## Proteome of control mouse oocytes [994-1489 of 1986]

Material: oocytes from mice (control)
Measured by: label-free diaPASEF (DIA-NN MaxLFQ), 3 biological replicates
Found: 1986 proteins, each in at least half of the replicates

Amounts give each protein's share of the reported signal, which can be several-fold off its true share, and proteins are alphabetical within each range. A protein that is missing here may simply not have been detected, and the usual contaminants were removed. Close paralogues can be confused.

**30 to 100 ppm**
Aars1
Abat
Abcb6
Abcb7
Abcc1
Abcf3
Abr
Acaa2
Acaca
Acadvl
Acot9
Acsbg1
Actn3
Adgrg1
Adk
Adpgk
Adprh
Agfg1
Agr3
Aip
Akr1b7
Akr1b8
Akr7a2
Akt3
Alad
Aldh16a1
Aldh1a1
Aldh4a1
Aldh5a1
Alkbh5
Amacr
Anapc4
Ankrd27
Ankrd44
Ap1g1
Ap1m1
Ap2b1
Ap2m1
Ap3d1
Apoa4
Arih1
Armc1
Armc8
Arpc3
Atad1
Atad3a
Atp2b1
Atp2c1
Atp5if1
Atp6ap1
Atp6v1g1
Aurka
Bag6
Baiap2l1
Bcas2
Bcl2l10
Birc6
Bub1b
Bub3
Bzw1
Cab39
Cad
Calb1
Camk2g
Capns1
Capzb
Cars1
Ccdc6
Cd36
Cdc37
Cds2
Ces1c
Cetn2
Chmp7
Chordc1
Chp1
Ciapin1
Cip2a
Cit
Ckap5
Clcc1
Clic4
Clint1
Clns1a
Clybl
Cndp2
Cnot11
Coasy
Cog2
Col6a5
Col6a6
Coro7
Cpne3
Cpsf3
Crbn
Csnk1a1
Csnk1e
Csrp1
Ctnnd1
Ctsb
Cyp20a1
Dazap1
Dbnl
Dcaf8
Dclk2
Dctn1
Ddhd1
Ddt
Ddx5
Dhodh
Dhrs13
Dhx15
Dhx29
Dhx36
Dicer1
Dkc1
Dlgap4
Dpy30
Dtx2
Dync1i2
Echdc1
Echdc3
Eftud2
Ehd3
Ehd4
Eif2ak4
Eif2b1
Eif2b4
Eif2b5
Eif3g
Eif3i
Eif4a3
Eif4g2
Eif4g3
Eif5a
Eloc
Enoph1
Entpd1
Eps15l1
Erlec1
Ero1b
Esyt1
Faf1
Faf2
Faim
Fam107b
Fam114a2
Fam177a1
Fam83g
Farp1
Fasn
Fau
Fbp2
Fbxo38
Fcsk
Fdps
Fip1l1
Fkbp5
Flot2
Fn1
Fnta
Focad
Fsd1
Fth1
Fut11
G3bp1
Gak
Gar1
Gart
Gclm
Gcn1
Gcnt4
Gfm1
Gga3
Ggct
Gid8
Glo1
Gmppa
Gnai2
Golga4
Golm1
Golt1b
Gorasp2
Gosr2
Got1
Gpcpd1
Gpx4
Grhpr
Gspt2
Gsta2/Gsta1
Gsta4
Gstk1
Gstm2
Guk1
Gxylt1
H1-2/H1-3
Haus4
Haus5
Hectd1
Heph
Hm13
Hmgb1
Hmgn5
Hnrnph1
Hnrnpk
Hnrnpm
Hook1
Hsd17b7
Hsdl2
Hspa4l
Iars2
Icoslg
Ift22
Ilf3
Inha
Ipo7
Ipo8
Itfg1
Itga2
Itga6
Itm2b
Itpr1
Kars1
Kgd4
Kiaa2013
Kif14
Kif23
Kif5b
Klhdc2
Kpna6
Kpna7
Lama1
Lamp1
Lamp2
Lamtor3
Lancl1
Lancl2
Lmna
Lnpk
Lpcat1
Lsm6
Lyar
Maged1
Map1b
Map2k1
Mapk1
Mars1
Mcfd2
Mcm4
Mcm5
Mcm6
Mdh1
Mdm4
Meak7
Mesd
Mia2
Micu2
Mindy3
Mlycd
Mogs
Mon2
Mpi
Mrps34
Msh6
Mtco1
Mtfr1l
Mthfd1l
Mtnd5
Mug1
Mycbp
Myh10
Myo1c
Myo1d
Myo1e
Myo5a
Naalad2
Nans
Ndufa5
Ndufa8
Ndufb10
Ndufs3
Ndufs7
Ndufs8
Nek3
Nfu1
Ngef
Ngly1
Nipsnap1
Nlrp4e
Nmt1
Nomo1
Nploc4
Npr2
Nrbf2
Nup107
Nup214
Nup54
Nup93
Oat
Ola1
Oog2
Oxct1
Oxsr1
Paip1
Pcbd1
Pcm1
Pcyox1
Pcyox1l
Pde3a
Pdk3
Pdpr
Pds5b
Pdxdc1
Pdxp
Pepd
Pex11b
Pex6
Pgam5
Pgm1
Picalm
Pigs
Pik3c3
Pip4k2c
Pla2g15
Plec
Plin3
Plk1
Ppfibp2
Ppid
Ppm1a
Ppm1f
Ppp2r2a/Ppp2r2d
Ppp4r1
Ppp6r3
Prdx3
Prim2
Prkar2a
Prkcd
Prmt1
Prodh
Prpf19
Prpf8
Prrc2a
Psip1
Psma1
Psma3
Psma8/Psma7
Psmb1
Psmc2
Psmc6
Psmd1
Psmd12
Pter
Ptprg
Pygb
Rab22a
Rab38
Rab5b
Rabgap1
Racgap1
Rad51
Ranbp3
Rap1gds1
Rars2
Rbm38
Rbm39
Rbpms
Rcn2
Rdh10
Rdh11
Reep2
Rer1
Rfc3
Rhot2
Rpa1
Rpe
Rpl18a
Rpl19
Rpl38
Rps6ka1
Rps6kb2
Rraga
Rras2
Rrm1
Rtn4
RTRAF
Ruvbl1
Rwdd1
Sart3
Sbds
Sbf1
Scamp1
Scfd2
Scp2
Sdf2l1
Sdhb
Sec16a
Sec31a
Sec63
Sephs1
Septin11
Septin9
Serpina3k
Serpinb1a
Sf3b3
Sf3b5
Sfpq
Sh3bgrl2
Sh3glb2
Skic3
Slc16a1
Slc25a10
Slc25a35
Slc44a2
Slmap
Smarcc1
Smc4
Snap29
Snd1
Snrnp200
Snrnp70
Snrpd1
Snx9
Sod2
Sorbs1
Spc24
Sptbn1
Sqstm1
Srp54
Srpk1
Srrm2
Srrt
Ssr1
Ssrp1
Stat3
Stk24
Stk38
Stx16
Stx17
Stx5
Stxbp2
Sucla2
Supt16h
Supt6h
Tacc2
Tamm41
Tbc1d15
Tbcd
Tecr
Tex264
Thnsl1
Tial1
Tigar
Tktl2
Tm9sf3
Tm9sf4
Tmed2
Tmem43
Tmpo
Tom1
Tomm22
Trappc5
Trappc6b
Trim28
Trim32
Trip12
Tsnax
Ttc9c
Twf2
Txndc9
Uba2
Ubap2l
Ube2k
Ube2n
Ube2s
Ublcp1
Ubqln2
Ubr2
Ufd1
Ugp2
Uqcc1
Usp2
Usp4
Vamp7
Vcan
Vdac1
Vps33b
Vps4b
Vtn
Washc2
Wdr37
Xpo5
Xpo7
Znfx1
Zwilch
Zyx